Homo sapiens CHCHD7, Coiled-coil-helix-coiled-coil-helix domain-containing protein 7

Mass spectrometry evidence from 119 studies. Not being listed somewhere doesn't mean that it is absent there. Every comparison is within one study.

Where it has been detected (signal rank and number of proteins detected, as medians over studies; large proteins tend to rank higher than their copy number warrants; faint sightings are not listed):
- heart: no. 1100 of 4200 (1 study)
- LS174T cells: no. 1400 of 6000 (1 study)
- perirhinal cortex: no. 1300 of 4900 (1 study)
- interventricular septum: no. 1400 of 5400 (1 study)
- bone marrow plasma cells: no. 1300 of 3900 (1 study)
- left ventricle myocardium: no. 1200 of 2800 (1 study)
- jejunal mucosa: no. 1900 of 6400 (1 study)
- myocardium: no. 1900 of 6000 (1 study)
- ovarian tumor: no. 2300 of 8900 (1 study)
- heart left ventricle: no. 1800 of 5500 (3 studies, 1600 to 2300)
- type 2 skeletal muscle fibers: no. 1100 of 1900 (1 study)
- skeletal muscle: no. 1700 of 4400 (2 studies, 1600 to 1900)
- CA1 region of hippocampus: no. 2000 of 5300 (1 study)
- left ventricle: no. 2000 of 5000 (5 studies, 1500 to 2400)
- type 1 skeletal muscle fibers: no. 1300 of 1900 (1 study)
- PL-21 cells: no. 2200 of 5700 (1 study)
- motor cortex: no. 1600 of 3000 (1 study)
- jejunal enteroids: no. 2500 of 6700 (1 study)
- hippocampus: no. 2200 of 5300 (1 study)
- colorectal tumor: no. 3100 of 10000 (1 study)
- right atrium: no. 2300 of 5200 (2 studies, 2300 to 2400)
- jejunal enterocytes: no. 2600 of 6200 (1 study)
- left atrium: no. 2600 of 5300 (1 study)
- OCI-AML3 cells: no. 2600 of 5200 (2 studies, 2500 to 2700)
- iPSC-derived macrophages: no. 3000 of 6400 (2 studies, 2500 to 3500)
- MM.1S cells: no. 2900 of 6100 (4 studies, 2000 to 3500)
- pheochromocytoma cells: no. 2300 of 3600 (1 study)
- K562 cells: no. 3200 of 6600 (4 studies, 2200 to 3400)
- leukemic stem/progenitor cells: no. 3500 of 7800 (1 study)
- CD4+ T cells: no. 3600 of 7700 (1 study)
- microglia: no. 3500 of 7200 (1 study)
- acute myeloid leukemia cells: no. 2800 of 4300 (1 study)
- OCI-AML5 cells: no. 3300 of 5900 (1 study)
- A375 cells: no. 3700 of 7400 (2 studies, 2400 to 4900)
- mobilized peripheral blood CD34+ cells: no. 4000 of 8300 (1 study)
- Huh7 cells: no. 3900 of 7400 (1 study)
- lymphoma cell lines: no. 4400 of 9100 (1 study)
- primary hepatocytes: no. 3400 of 5400 (2 studies, 2900 to 4000)
- HEK293 cells: no. 4200 of 8000 (10 studies, middle half 3400 to 5000)
- AML cells: no. 3900 of 6600 (1 study)
- lung adenocarcinoma cells: no. 4000 of 7100 (2 studies, 2800 to 5300)
- OPM-2 cells: no. 4400 of 8100 (1 study)
- MV4-11 cells: no. 4400 of 8100 (2 studies, 3400 to 5400)
- induced hepatocytes: no. 3800 of 5900 (1 study)
- colon goblet cells: no. 4100 of 6800 (1 study)
- LP-1 cells: no. 4500 of 8100 (1 study)
- memory T cells: no. 3800 of 5500 (1 study)
- MDA-MB-231 cells: no. 4200 of 6800 (2 studies, 2700 to 5700)
- colon organoids: no. 4200 of 6800 (1 study)
- RS4;11 cells: no. 3900 of 5800 (1 study)
- induced pluripotent stem cells: no. 4400 of 7000 (2 studies, 4300 to 4400)
- PLB-985 cells: no. 4100 of 5900 (1 study)
- HepG2 cells: no. 4700 of 7700 (5 studies, 2100 to 5500)
- THP-1 cells: no. 4300 of 6100 (3 studies, 3500 to 4400)
- OCI-Ly1 cells: no. 4900 of 7900 (1 study)
- HEK293T cells: no. 5000 of 8100 (7 studies, 1700 to 5900)
- transplanted colon organoids: no. 4600 of 6700 (1 study)
- Ramos cells: no. 4700 of 6800 (1 study)
- HT-29 cells: no. 5500 of 9400 (2 studies, 5000 to 6000)
- iPSC-derived cardiomyocytes: no. 6100 of 11000 (1 study)
- PANC-1 cells: no. 5100 of 7800 (1 study)
- HAP1 cells: no. 4900 of 7100 (1 study)
- MD55A3 cells: no. 5100 of 7700 (1 study)
- U937 cells: no. 5000 of 7300 (1 study)
- KYSE-270 cells: no. 5400 of 8300 (1 study)
- prostate cancer cells: no. 6000 of 9600 (1 study)
- NCI-H929 cells: no. 5900 of 8500 (1 study)
- DLD-1 cells: no. 6200 of 9300 (2 studies)
- LS180 cells: no. 7400 of 11000 (1 study)

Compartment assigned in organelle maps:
- mitochondrion: Flp-In 293 cells, MRC-5 cells, fibroblasts, THP-1 cells
- nucleus (UniProt gives mitochondrion): NCI-H1568 cells, NCI-H1975 cells, NCI-H727 cells

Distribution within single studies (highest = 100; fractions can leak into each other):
- prostate cancer cell lines 100, haematopoietic and lymphoid cancer cell lines 93, bone cancer cell lines 84, ovary cancer cell lines 83, down to autonomic ganglia cancer cell lines 8
- BT-549 cells 100, SK-BR-3 cells 63, HCC1937 cells 61, MCF7 cells 55, down to HCC70 cells 44
- PL-21 cells 100, OCI-AML3 cells 75, OCI-AML5 cells 47, RS4;11 cells 28, down to MM1 cells 10
- Kasumi-10 cells 100, SEM cells 91, COG-LL-355h cells 90, CCRF-HSB-2 cells 87, down to HPB-ALL cells 43
- NOMO-1 cells 100, K562 cells 60, MOLM-16 cells 39

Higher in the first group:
- gemcitabine (20 nM, 24 h) vs untreated, in human A375 melanoma cells: 1.6x (n=3)
- 5 µM FRB44 vs untreated, in patient-derived GNS166 glioma stem cells cultured as adherent neural stem cell cultures: quantified only in FRB44 (n=4)
- MG132 (from 2 h after infection) vs no MG132, in vaccinia virus infection at 12 h, in human HFFF-TERT fibroblasts: 1.3x (n=3)
- narciclasine (24 h) vs DMSO, in human HMC3 microglial cells: 2.7x (n=3)
- Torin2 (24 h) vs DMSO, in human HMC3 microglial cells: 2.3x (n=3)
- day 11 of differentiation vs day 0 iPSCs, in human Ff-I01 iPSCs differentiated into hepatocyte-like cells in 2D culture: 1.8x (n=3)
- day 13 of differentiation vs day 0 iPSCs, in human Ff-I01 iPSCs differentiated into hepatocyte-like cells in 2D culture: 4x (n=3)
- day 17 of differentiation vs day 0 iPSCs, in human Ff-I01 iPSCs differentiated into hepatocyte-like cells in 2D culture: 12x (n=2)
- day 21 of differentiation vs day 0 iPSCs, in human Ff-I01 iPSCs differentiated into hepatocyte-like cells in 2D culture: 5.4x (n=3)
- cisplatin-resistant vs cisplatin-sensitive, in human MDA-MB-231 triple-negative breast cancer cells: 2.5x (n=3)
- LPS (1 h) vs untreated, in human monocyte-derived dendritic cells differentiated in culture from blood monocytes: 1.9x (n=5)
- EZH2 inhibitor vs DMSO, in human OCI-Ly18 diffuse large B cell lymphoma cells: 1.7x (n=4)
- 5 uM brequinar (24 h) vs DMSO, in human PaTu-8988T pancreatic cancer cells: 1.5x (n=3)
- rosiglitazone vs DMSO (8 days), in in vitro differentiated human SGBS adipocytes: 2.3x (n=3)
- long-term endurance training vs untrained, in men, in vastus lateralis skeletal muscle of adult men: 1.4x (n=9)
- PMA-differentiated M0 macrophages vs undifferentiated THP-1 monocytes, in PMA-differentiated human THP-1 macrophages vs human THP-1 cells: 1.7x (n=3)
- temozolomide for 6 days vs untreated, in human U251 glioblastoma cells under continuous temozolomide treatment: 2.2x (n=5)

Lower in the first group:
- riboflavin-deficient vs 1 µM riboflavin medium, 144 h, in human A375 melanoma cells: 2.2x (n=5)
- TGS1 knockdown vs control shRNA, in human acute myeloid leukaemia cells: 1.5x (n=3)
- gefitinib-resistant HCC827/GR vs parental HCC827, in human HCC827 lung adenocarcinoma cells: 1.7x (n=3)
- GTPBP8 knockout vs wild type, in mitochondria isolated from human HEK293 cells: 2.8x (n=3)
- MLN4924 vs DMSO in complete medium, in human HEK293T cells: 1.8x (n=4)
- elesclomol with CuCl2 vs vehicle (DMSO), in human HT-1080 fibrosarcoma cells: 1.4x (n=3)
- 10 mM FAC with copper vs untreated, in human Huh7 hepatoma cells: 1.7x (n=4)
- 10 mM FAC with copper vs 10 mM FAC alone, in human Huh7 hepatoma cells: 1.7x (n=4)
- long-term estrogen-deprived (LTED) vs parental, both serum-starved and unstimulated, in human MCF7 breast cancer cells: 2.7x (n=3)
- long-term estrogen deprivation vs parental regular medium, in human MCF7 breast cancer cells: 1.5x (n=3)
- dexamethasone plus spironolactone 10 µM vs solvent control, in human MM1.S multiple myeloma cells: 2.2x (n=4)
- 100 nM crenolanib vs DMSO control, in human MOLM-14 acute myeloid leukemia cells: 1.4x (n=3)
- Semliki Forest virus infection vs mock, in human THP-1 cells: 1.6x (n=4)
- prostratin vs untreated, in human U1 promonocytic cells latently infected with HIV-1: 1.5x (n=3)

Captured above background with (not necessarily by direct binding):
- nucleosome pull-down vs empty beads, in streptavidin-bead pull-downs from human HEK293T cell lysate: quantified only in nucleosome (n=3)
- 3xFLAG-SidL-H571A pull-down vs 3xFLAG-GFP pull-down, in anti-FLAG pull-downs from human HEK293T cells transfected with 3xFLAG-tagged constructs: quantified only in SidL-H571A bait (n=3)

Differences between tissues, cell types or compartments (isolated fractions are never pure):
- membrane/organelle fraction vs cytosol, resting cells, in Homo sapiens CD4+ T cells: 2.2x higher (n=3)
- type II vs type I fibers, before training, in Homo sapiens skeletal muscle: 1.9x lower (n=12)
- type II vs type I fibers, before training, in Homo sapiens skeletal muscle: 1.8x lower (n=12)